== rpn502, Schizosaccharomyces pombe [SPAPB8E5.02c] ==

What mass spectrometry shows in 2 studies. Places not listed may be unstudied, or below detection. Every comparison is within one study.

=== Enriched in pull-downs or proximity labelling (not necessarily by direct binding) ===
* Ino80-3HA pull-down vs untagged control — anti-HA pull-downs from fission yeast cells — quantified only in Ino80-HA bait (n=3)
* Epe1-GFP pull-down vs untagged control — anti-GFP pull-downs from Schizosaccharomyces pombe cells — 2.2-fold (n=3)
* Epe1ΔN150-GFP pull-down vs untagged control — anti-GFP pull-downs from Schizosaccharomyces pombe cells — 5.4-fold (n=3)